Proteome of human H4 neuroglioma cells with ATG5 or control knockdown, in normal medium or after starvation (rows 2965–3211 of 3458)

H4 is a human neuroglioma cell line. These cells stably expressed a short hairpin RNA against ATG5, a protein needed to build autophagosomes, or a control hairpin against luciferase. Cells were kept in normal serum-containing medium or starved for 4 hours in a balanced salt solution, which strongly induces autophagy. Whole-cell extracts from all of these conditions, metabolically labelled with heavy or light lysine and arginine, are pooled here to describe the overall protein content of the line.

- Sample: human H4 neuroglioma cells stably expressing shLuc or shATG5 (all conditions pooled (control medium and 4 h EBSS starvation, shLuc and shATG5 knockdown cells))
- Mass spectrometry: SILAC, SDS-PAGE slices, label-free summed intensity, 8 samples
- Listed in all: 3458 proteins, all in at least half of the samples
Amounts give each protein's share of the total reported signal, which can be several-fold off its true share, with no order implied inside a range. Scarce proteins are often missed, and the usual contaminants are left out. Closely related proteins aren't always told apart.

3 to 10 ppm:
- Mth938 domain-containing protein (AAMDC) [Q9H7C9]
- Protein AAR2 homolog (AAR2) [Q9Y312]
- Short/branched chain specific acyl-CoA dehydrogenase, mitochondrial (ACADSB) [P45954]
- Alpha-adducin (ADD1) [P35611]
- Dual E2 ubiquitin-conjugating enzyme/E3 ubiquitin-protein ligase BIRC6 (BIRC6) [Q9NR09]
- UPF0690 protein C1orf52 (C1orf52) [Q8N6N3]
- Chromobox protein homolog 5 (CBX5) [P45973]
- Conserved oligomeric Golgi complex subunit 5 (COG5) [Q9UP83]
- COMM domain-containing protein 8 (COMMD8) [Q9NX08]
- DENN domain-containing protein 10 (DENND10/DENND10P1) [Q8TCE6]
- FH1/FH2 domain-containing protein 1 (FHOD1) [Q9Y613]
- pre-rRNA 2'-O-ribose RNA methyltransferase FTSJ3 (FTSJ3) [Q8IY81]
- Gem-associated protein 2 (GEMIN2) [O14893]
- Non-histone chromosomal protein HMG-14 (HMGN1) [P05114]
- E3 ubiquitin-protein ligase KCMF1 (KCMF1) [Q9P0J7]
- LanC-like protein 2 (LANCL2) [Q9NS86]
- Lysophospholipid acyltransferase 5 (LPCAT3) [Q6P1A2]
- Mortality factor 4-like protein 1 (MORF4L1) [Q9UBU8]
- Matrix-remodeling-associated protein 7 (MXRA7) [P84157]
- Negative elongation factor A (NELFA) [Q9H3P2]
- 5'(3')-deoxyribonucleotidase, cytosolic type (NT5C) [Q8TCD5]
- Esterase OVCA2 (OVCA2) [Q8WZ82]
- Protein PAXX (PAXX) [Q9BUH6]
- GPI-anchor transamidase (PIGK) [Q92643]
- Excitatory amino acid transporter 1 (SLC1A3) [P43003]
- U1 small nuclear ribonucleoprotein C (SNRPC) [P09234]
- STAM-binding protein (STAMBP) [O95630]
- Signal transducer and activator of transcription 5A (STAT5A/STAT5B) [P42229]
- Syntaxin-7 (STX7) [O15400]
- THO complex subunit 3 (THOC3) [Q96J01]
- Mitochondrial import inner membrane translocase subunit Tim8 B (TIMM8B) [Q9Y5J9]
- Cell cycle control protein 50A (TMEM30A) [Q9NV96]
- Serine/threonine-protein kinase VRK1 (VRK1) [Q99986]

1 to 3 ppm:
- ATP-binding cassette sub-family C member 4 (ABCC4) [O15439]
- Arf-GAP with coiled-coil, ANK repeat and PH domain-containing protein 2 (ACAP2) [Q15057]
- Acyl-CoA-binding domain-containing protein 5 (ACBD5) [Q5T8D3]
- Disintegrin and metalloproteinase domain-containing protein 9 (ADAM9) [Q13443]
- A-kinase anchor protein 13 (AKAP13) [Q12802]
- Anaphase-promoting complex subunit 4 (ANAPC4) [Q9UJX5]
- Amyloid beta precursor like protein 2 (APLP2) [Q06481]
- Brefeldin A-inhibited guanine nucleotide-exchange protein 2 (ARFGEF2) [Q9Y6D5]
- ADP-ribosylation factor-like protein 2-binding protein (ARL2BP) [Q9Y2Y0]
- Arpin (ARPIN) [Q7Z6K5]
- Beta-arrestin-1 (ARRB1) [P49407]
- Histone chaperone ASF1B (ASF1B) [Q9NVP2]
- Probable bifunctional dTTP/UTP pyrophosphatase/methyltransferase protein (ASMTL) [O95671]
- Plasma membrane calcium-transporting ATPase 3 (ATP2B3) [Q16720]
- V-type proton ATPase 116 kDa subunit a 1 (ATP6V0A1) [Q93050]
- V-type proton ATPase subunit D (ATP6V1D) [Q9Y5K8]
- Bcl-2 homologous antagonist/killer (BAK1) [Q16611]
- Protein bicaudal D homolog 2 (BICD2) [Q8TD16]
- Nuclear nucleic acid-binding protein C1D (C1D) [Q13901]
- Ashwin (C2orf49) [Q9BVC5]
- UPF0488 protein C8orf33 (C8orf33) [Q9H7E9]
- Protein CASC3 (CASC3) [O15234]
- Caveolin-2 (CAV2) [P51636]
- Coiled-coil and C2 domain-containing protein 1B (CC2D1B) [Q5T0F9]
- Cyclin-H (CCNH) [P51946]
- Cyclin-T1 (CCNT1) [O60563]
- Cell division cycle protein 23 homolog (CDC23) [Q9UJX2]
- Phosphatidate cytidylyltransferase 2 (CDS2) [O95674]
- Mitochondrial intermembrane space import and assembly protein 40 (CHCHD4) [Q8N4Q1]
- Charged multivesicular body protein 6 (CHMP6) [Q96FZ7]
- Conserved oligomeric Golgi complex subunit 7 (COG7) [P83436]
- Conserved oligomeric Golgi complex subunit 8 (COG8) [Q96MW5]
- Collagen alpha-1(XV) chain (COL15A1) [P39059]
- COMM domain-containing protein 1 (COMMD1) [Q8N668]
- COMM domain-containing protein 4 (COMMD4) [Q9H0A8]
- Ubiquinone biosynthesis monooxygenase COQ6, mitochondrial (COQ6) [Q9Y2Z9]
- Cytochrome c oxidase subunit 7C, mitochondrial (COX7C) [P15954]
- Probable ATP-dependent RNA helicase DDX56 (DDX56) [Q9NY93]
- Delta(24)-sterol reductase (DHCR24) [Q15392]
- Dihydroorotate dehydrogenase (quinone), mitochondrial (DHODH) [Q02127]
- Putative ATP-dependent RNA helicase DHX57 (DHX57) [Q6P158]
- DIS3-like exonuclease 2 (DIS3L2) [Q8IYB7]
- Dynein axonemal heavy chain 8 (DNAH8) [Q96JB1]
- DnaJ homolog subfamily C member 1 (DNAJC1) [Q96KC8]
- DnaJ homolog subfamily C member 10 (DNAJC10) [Q8IXB1]
- DnaJ homolog subfamily C member 13 (DNAJC13) [O75165]
- DnaJ homolog subfamily C member 2 (DNAJC2) [Q99543]
- Dolichyldiphosphatase 1 (DOLPP1) [Q86YN1]
- 2-(3-amino-3-carboxypropyl)histidine synthase subunit 2 (DPH2) [Q9BQC3]
- Dynein light chain 2, cytoplasmic (DYNLL2) [Q96FJ2]
- Endothelin-converting enzyme 1 (ECE1) [P42892]
- Enhancer of mRNA-decapping protein 3 (EDC3) [Q96F86]
- Eukaryotic translation initiation factor 4E type 2 (EIF4E2) [O60573]
- Very long chain fatty acid elongase 5 (ELOVL5) [Q9NYP7]
- Ephrin type-A receptor 2 (EPHA2/EPHA6/EPHB1/…) [P29317]
- Exonuclease 3'-5' domain-containing protein 2 (EXD2) [Q9NVH0]
- Exocyst complex component 5 (EXOC5) [O00471]
- FERM, ARHGEF and pleckstrin domain-containing protein 1 (FARP1) [Q9Y4F1]
- FAST kinase domain-containing protein 5, mitochondrial (FASTKD5) [Q7L8L6]
- Four and a half LIM domains protein 1 (FHL1) [Q13642]
- Formin-like protein 1 (FMNL1) [O95466]
- Formin-binding protein 4 (FNBP4) [Q8N3X1]
- Fibronectin type III domain-containing protein 3B (FNDC3B) [Q53EP0]
- Gigaxonin (GAN) [Q9H2C0]
- Transcriptional repressor p66-alpha (GATAD2A) [Q86YP4]
- Ganglioside-induced differentiation-associated protein 1 (GDAP1) [Q8TB36]
- Geranylgeranyl pyrophosphate synthase (GGPS1) [O95749]
- DNA replication complex GINS protein PSF1 (GINS1) [Q14691]
- Glycolipid transfer protein (GLTP) [Q9NZD2]
- Guanine nucleotide-binding protein G(i) subunit alpha-1 (GNAI1) [P63096]
- Golgin subfamily A member 7 (GOLGA7) [Q7Z5G4]
- Golgi SNAP receptor complex member 1 (GOSR1) [O95249]
- Maleylacetoacetate isomerase (GSTZ1) [O43708]
- General transcription factor 3C polypeptide 2 (GTF3C2) [Q8WUA4]
- GTP-binding protein 10 (GTPBP10) [A4D1E9]
- Helicase-like transcription factor (HLTF) [Q14527]
- Protein Hook homolog 1 (HOOK1) [Q9UJC3]
- Heparanase (HPSE) [Q9Y251]
- Iron-sulfur cluster co-chaperone protein HscB (HSCB) [Q8IWL3]
- Putative heat shock protein HSP 90-beta 4 (HSP90AB4P) [Q58FF6]
- Integrator complex subunit 13 (INTS13) [Q9NVM9]
- Iron-sulfur cluster assembly 1 homolog, mitochondrial (ISCA1) [Q9BUE6]
- Iron-sulfur cluster assembly enzyme ISCU (ISCU) [Q9H1K1]
- Interferon-stimulated gene 20 kDa protein (ISG20) [Q96AZ6]
- Integrin alpha-3 (ITGA3) [P26006]
- Bifunctional arginine demethylase and lysyl-hydroxylase JMJD6 (JMJD6) [Q6NYC1]
- Lysine-specific demethylase 3B (KDM3B) [Q7LBC6]
- Kinesin-like protein KIF27 (KIF27) [Q86VH2]
- Chromosome-associated kinesin KIF4A (KIF4A/KIF4B) [O95239]
- Kelch domain-containing protein 4 (KLHDC4) [Q8TBB5]
- LIM and calponin homology domains-containing protein 1 (LIMCH1) [Q9UPQ0]
- LIM domain-containing protein 1 (LIMD1) [Q9UGP4]
- Lysosomal cobalamin transport escort protein LMBD1 (LMBRD1) [Q9NUN5]
- LIM domain only protein 7 (LMO7) [Q8WWI1]
- Endoplasmic reticulum junction formation protein lunapark (LNPK) [Q9C0E8]
- E3 ubiquitin-protein ligase LRSAM1 (LRSAM1) [Q6UWE0]
- Large subunit GTPase 1 homolog (LSG1) [Q9H089]
- E3 ubiquitin-protein ligase listerin (LTN1) [O94822]
- Mitogen-activated protein kinase kinase kinase kinase 4 (MAP4K4) [O95819]
- Mitogen-activated protein kinase 3 (MAPK3) [P27361]
- MAP kinase-activated protein kinase 3 (MAPKAPK3) [Q16644]
- Mediator of RNA polymerase II transcription subunit 1 (MED1) [Q15648]
- CDK-activating kinase assembly factor MAT1 (MNAT1) [P51948]
- MOB-like protein phocein (MOB4) [Q9Y3A3]
- Mortality factor 4-like protein 2 (MORF4L2) [Q15014]
- Large ribosomal subunit protein mL45 (MRPL45) [Q9BRJ2]
- Large ribosomal subunit protein mL66 (MRPS18A) [Q9NVS2]
- Small ribosomal subunit protein bS6m (MRPS6) [P82932]
- Metaxin-3 (MTX3) [Q5HYI7]
- NBAS subunit of NRZ tethering complex (NBAS) [A2RRP1]
- Neurochondrin (NCDN) [Q9UBB6]
- Protein arginine methyltransferase NDUFAF7, mitochondrial (NDUFAF7) [Q7L592]
- Negative elongation factor C/D (NELFCD) [Q8IXH7]
- NFU1 iron-sulfur cluster scaffold homolog, mitochondrial (NFU1) [Q9UMS0]
- Nucleolar protein 9 (NOP9) [Q86U38]
- NPC intracellular cholesterol transporter 2 (NPC2) [P61916]
- Probable aminopeptidase NPEPL1 (NPEPL1) [Q8NDH3]
- Atrial natriuretic peptide receptor 3 (NPR3) [P17342]
- Neuroplastin (NPTN) [Q9Y639]
- U8 snoRNA-decapping enzyme (NUDT16) [Q96DE0]
- ADP-ribose glycohydrolase OARD1 (OARD1) [Q9Y530]
- OCIA domain-containing protein 2 (OCIAD2) [Q56VL3]
- 5-oxoprolinase (OPLAH) [O14841]
- Oxysterol-binding protein-related protein 8 (OSBPL8) [Q9BZF1]
- P antigen family member 1 (PAGE1) [O75459]
- Protein PALS1 (PALS1) [Q8N3R9]
- 4'-phosphopantetheine phosphatase (PANK4) [Q9NVE7]
- Protein PAT1 homolog 1 (PATL1) [Q86TB9]
- Protein disulfide-isomerase A5 (PDIA5) [Q14554]
- p53 and DNA damage-regulated protein 1 (PDRG1) [Q9NUG6]
- GPI-anchor transamidase component PIGU (PIGU) [Q9H490]
- Phosphatidylinositol 4-phosphate 3-kinase C2 domain-containing subunit alpha (PIK3C2A) [O00443]
- Phosphatidylinositol 3-kinase catalytic subunit type 3 (PIK3C3) [Q8NEB9]
- Bifunctional polynucleotide phosphatase/kinase (PNKP) [Q96T60]
- DNA polymerase delta subunit 3 (POLD3) [Q15054]
- DNA-directed RNA polymerase I subunit RPA2 (POLR1B) [Q9H9Y6]
- DNA-directed RNA polymerase I subunit RPA49 (POLR1E) [Q9GZS1]
- Ribonuclease P protein subunit p20 (POP7) [O75817]
- Protein phosphatase 1F (PPM1F) [P49593]
- RelA-associated inhibitor (PPP1R13L) [Q8WUF5]
- Lysosomal Pro-X carboxypeptidase (PRCP) [P42785]
- Proline and serine-rich protein 2 (PROSER2) [Q86WR7]
- PSME3-interacting protein (PSME3IP1) [Q9GZU8]
- Phosphatidylserine synthase 1 (PTDSS1) [P48651]
- KH domain-containing RNA-binding protein QKI (QKI) [Q96PU8]
- Ras-related protein Rab-23 (RAB23) [Q9ULC3]
- Ras-related protein Rab-31 (RAB31) [Q13636]
- Rab9 effector protein with kelch motifs (RABEPK) [Q7Z6M1]
- Cell cycle checkpoint protein RAD1 (RAD1) [O60671]
- Retinoblastoma-binding protein 5 (RBBP5) [Q15291]
- RNA binding protein fox-1 homolog (RBFOX1) [I3L1D4]
- Reticulocalbin-3 (RCN3) [Q96D15]
- Man(5)GlcNAc(2)-PP-dolichol translocation protein RFT1 (RFT1) [Q96AA3]
- Regulator of G-protein signaling 10 (RGS10) [O43665]
- Ribonuclease H2 subunit B (RNASEH2B) [Q5TBB1]
- Putative RNA polymerase II subunit B1 CTD phosphatase RPAP2 (RPAP2) [Q8IXW5]
- Ribose-5-phosphate isomerase (RPIA) [P49247]
- Ribosomal protein uL30-like (RPL7L1) [Q6DKI1]
- RRP15-like protein (RRP15) [Q9Y3B9]
- Arginine/serine-rich coiled-coil protein 2 (RSRC2) [Q7L4I2]
- RUN and FYVE domain-containing protein 1 (RUFY1) [Q96T51]
- Protein S100-A16 (S100A16) [Q96FQ6]
- Serine--tRNA ligase, mitochondrial (SARS2) [Q9NP81]
- Secernin-1 (SCRN1) [Q12765]
- Protein sel-1 homolog 1 (SEL1L) [Q9UBV2]
- Actin-histidine N-methyltransferase (SETD3) [Q86TU7]
- Leucine-rich repeat protein SHOC-2 (SHOC2) [Q9UQ13]
- Solute carrier family 12 member 2 (SLC12A2) [P55011]
- Monocarboxylate transporter 7 (SLC16A6) [O15403]
- Peroxisomal membrane protein PMP34 (SLC25A17) [O43808]
- Choline transporter-like protein 1 (SLC44A1) [Q8WWI5]
- Smoothelin-like protein 1 (SMTNL1) [A8MU46]
- Spindlin-1 (SPIN1) [Q9Y657]
- Serum response factor-binding protein 1 (SRFBP1) [Q8NEF9]
- Serine/threonine-protein kinase 3 (STK3) [Q13188]
- Syntaxin-10 (STX10) [O60499]
- Syntaxin-18 (STX18) [Q9P2W9]
- Syntaxin-5 (STX5) [Q13190]
- Transcription elongation factor SPT4 (SUPT4H1) [P63272]
- Protein TANC1 (TANC1) [Q9C0D5]
- Antigen peptide transporter 1 (TAP1) [Q03518]
- TBC1 domain family member 4 (TBC1D4) [O60343]
- Telomere length regulation protein TEL2 homolog (TELO2) [Q9Y4R8]
- Mitochondrial import inner membrane translocase subunit Tim17-B (TIMM17B) [O60830]
- TLC domain-containing protein 1 (TLCD1) [Q96CP7]
- Transmembrane protein 41A (TMEM41A) [Q96HV5]
- Transmembrane protein 65 (TMEM65) [Q6PI78]
- Transportin-2 (TNPO2) [O14787]
- Target of EGR1 protein 1 (TOE1) [Q96GM8]
- Torsin-1A (TOR1A) [O14656]
- EKC/KEOPS complex subunit TPRKB (TPRKB) [Q9Y3C4]
- Targeting protein for Xklp2 (TPX2) [Q9ULW0]
- tRNA (guanine(10)-N(2))-methyltransferase TRMT11 (TRMT11) [Q7Z4G4]
- Pseudouridylate synthase TRUB1 (TRUB1) [Q8WWH5]
- Ubiquitin-conjugating enzyme E2 C (UBE2C) [O00762]
- Ubiquitin-conjugating enzyme E2 Q1 (UBE2Q1) [Q7Z7E8]
- Ubiquitin conjugation factor E4 A (UBE4A) [Q14139]
- Ubiquilin-4 (UBQLN4) [Q9NRR5]
- Protein unc-119 homolog B (UNC119B/UNC119) [A6NIH7]
- Vesicle transport protein USE1 (USE1) [Q9NZ43]
- Small subunit processome component 20 homolog (UTP20) [O75691]
- Vacuolar protein sorting-associated protein 53 homolog (VPS53) [Q5VIR6]
- WW domain-binding protein 2 (WBP2) [Q969T9]
- WD repeat and FYVE domain-containing protein 1 (WDFY1) [Q8IWB7]
- Ribosome biogenesis protein WDR12 (WDR12) [Q9GZL7]
- WD repeat-containing protein 43 (WDR43) [Q15061]
- WD repeat-containing protein 55 (WDR55) [Q9H6Y2]
- WD repeat-containing protein 70 (WDR70) [Q9NW82]
- Pre-mRNA-splicing factor SYF1 (XAB2) [Q9HCS7]
- Xaa-Pro aminopeptidase 3 (XPNPEP3) [Q9NQH7]
- 3'-5' RNA helicase YTHDC2 (YTHDC2) [Q9H6S0]
- Zinc finger CCHC domain-containing protein 8 (ZCCHC8) [Q6NZY4]
- Zinc finger protein 579 (ZNF579) [Q8NAF0]
- Zinc finger protein 787 (ZNF787) [Q6DD87]